## KMT2D, Lysine methyltransferase 2D in Gallus gallus [A0A1D5PFQ4]

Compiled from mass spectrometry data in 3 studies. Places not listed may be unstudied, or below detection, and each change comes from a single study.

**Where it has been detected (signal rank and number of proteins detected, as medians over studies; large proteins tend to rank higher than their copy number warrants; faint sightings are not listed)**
* midbrain  rank 3100 of 5800 (1 study)
* bursa of Fabricius (Gallus gallus with Reticuloendotheliosis virus)  rank 3700 of 5600 (1 study)

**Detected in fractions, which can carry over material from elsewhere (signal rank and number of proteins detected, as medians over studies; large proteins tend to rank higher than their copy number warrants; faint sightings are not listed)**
* DT40 cells, chromatin  rank 1700 of 5700 (1 study)